== Escherichia coli gntR (HTH-type transcriptional regulator GntR) ==

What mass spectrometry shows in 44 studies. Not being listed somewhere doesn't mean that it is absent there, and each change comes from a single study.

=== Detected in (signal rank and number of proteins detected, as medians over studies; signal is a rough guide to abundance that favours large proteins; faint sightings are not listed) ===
- cultured cells (Escherichia coli with Escherichia virus T7)  rank 1100 of 2700 (1 study)
- cultured cells  rank 1000 of 2000 (37 studies, middle half 500 to 1200)
- biofilm  rank 1100 of 2100 (2 studies, 730 to 1400)
- cultured cells (Escherichia coli with Escherichia phage hildybeyeler)  rank 1600 of 2400 (1 study)

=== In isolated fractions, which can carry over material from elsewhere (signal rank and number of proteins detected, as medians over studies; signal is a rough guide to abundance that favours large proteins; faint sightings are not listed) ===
- cultured cells, 50S ribosomal subunits  rank 74 of 560 (1 study)
- cultured cells, ribosomes  rank 84 of 660 (1 study)
- cultured cells, Tris-soluble fraction  rank 120 of 830 (1 study)
- cultured cells, protein aggregates  rank 300 of 2400 (1 study)

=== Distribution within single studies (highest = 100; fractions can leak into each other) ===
- fractions of cultured cells: Tris-soluble fraction 100

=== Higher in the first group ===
- 90 min outgrowth vs stationary phase (0 min), in Escherichia coli K-12 cells growing in LB: 11x (n=2)

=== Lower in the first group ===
- editing-deficient IleRS vs wild-type IleRS, both with clpB deletion and valine added, in Escherichia coli K-12 cells: 1.5x (n=4)
- valine added vs no addition, editing-deficient IleRS with clpB deletion, in Escherichia coli K-12 cells: 1.5x (n=4)
- valine added vs no addition, editing-deficient IleRS, in Escherichia coli K-12 cells: 1.6x (n=4)

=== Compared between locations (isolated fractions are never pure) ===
- Tris/Triton X-100-soluble fraction vs Tris-soluble fraction, in Escherichia coli K-12 MG1655 cells grown in LB to early stationary phase: quantified only in Tris-soluble (n=3)
- outer membrane vesicles vs parent whole bacteria, in Escherichia coli cultured cells: 3.2x higher (n=3)